== TRAPPC3 (Trafficking protein particle complex subunit) in Chlorocebus sabaeus ==

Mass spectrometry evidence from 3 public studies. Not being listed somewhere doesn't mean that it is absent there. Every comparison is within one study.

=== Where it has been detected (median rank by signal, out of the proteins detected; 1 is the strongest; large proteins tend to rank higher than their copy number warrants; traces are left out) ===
COS-7 cells	#1600 of 7900 (1 study)
Vero E6 cells	#2000 of 6100 (1 study)
Vero E6 cells (Chlorocebus sabaeus with Severe acute respiratory syndrome coronavirus 2)	#2300 of 5300 (2 studies, 1900 to 2600)